# CYP79F2, Hexahomomethionine N-hydroxylase in Arabidopsis thaliana

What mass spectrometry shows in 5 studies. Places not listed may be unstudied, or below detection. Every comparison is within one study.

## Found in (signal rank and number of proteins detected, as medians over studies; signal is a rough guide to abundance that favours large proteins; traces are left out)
- root [no. 3200 of 5700 (4 studies, 1900 to 4800)]

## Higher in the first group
- nitrogen starvation vs control with nitrogen [Arabidopsis thaliana Col-0 plants]: 2-fold (n=4)

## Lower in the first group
- ctu2 mutant vs wild type [roots of 15-day-old Arabidopsis thaliana seedlings]: 1.7-fold (n=6)
- carbon starvation vs control with carbon, in atg8 nine-gene mutant [Arabidopsis thaliana plants]: 1.5-fold (n=4)